# UPF0313 protein PA4928 (PA4928) in Pseudomonas aeruginosa

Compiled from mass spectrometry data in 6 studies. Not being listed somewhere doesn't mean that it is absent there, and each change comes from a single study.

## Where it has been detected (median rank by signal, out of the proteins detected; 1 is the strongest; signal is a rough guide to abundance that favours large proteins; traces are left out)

cultured cells (Pseudomonas aeruginosa with Pseudomonas phage phiKZ) — no. 1200 of 3000 (2 studies, 1100 to 1300)
cultured cells — no. 1200 of 2600 (5 studies, 950 to 1900)

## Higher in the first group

hydrogen peroxide (2 h) vs untreated 2 h control — Pseudomonas aeruginosa clinical isolate LESB58 grown in cation-adjusted Mueller-Hinton broth — 3.8-fold (n=4)